Title: Neurospora crassa NCU01918 Actin-related protein 2/3 complex subunit 4

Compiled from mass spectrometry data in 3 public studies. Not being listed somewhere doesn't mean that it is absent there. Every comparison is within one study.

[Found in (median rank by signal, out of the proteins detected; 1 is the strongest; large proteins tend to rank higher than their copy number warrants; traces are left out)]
cultured cells: #840 of 3200 (2 studies, 670 to 1000)
mycelium: #1200 of 3600 (1 study)
conidia: #1300 of 3600 (1 study)